# chaf-2 (CHromatin Assembly Factor) in Caenorhabditis elegans

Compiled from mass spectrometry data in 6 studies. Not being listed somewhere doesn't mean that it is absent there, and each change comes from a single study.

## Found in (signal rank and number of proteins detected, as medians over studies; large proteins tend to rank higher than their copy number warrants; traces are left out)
young adult: #2300 of 5400 (1 study)
whole organism: #2200 of 3200 (1 study)
whole animal: #4100 of 6000 (1 study)

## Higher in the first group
day 6 vs day 0, wild type, in insoluble protein aggregates from Caenorhabditis elegans: 1.9× (n=3)
adult day 12 vs adult day 2, both control RNAi, in whole adult Caenorhabditis elegans worms fed E. coli HT115: 2.5× (n=5)

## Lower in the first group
UV-B (60 mJ/cm2, 6 h) vs mock treatment, in whole L1 larvae of Caenorhabditis elegans (wild type N2): 1.9× (n=5)
UV-B (60 mJ/cm2, 6 h) vs mock treatment, in whole L1 larvae of Caenorhabditis elegans lin-52(n771) mutants: 2.5× (n=5)
tif-1A RNAi vs control RNAi at adult day 12, in whole adult Caenorhabditis elegans worms fed E. coli HT115: 2× (n=5)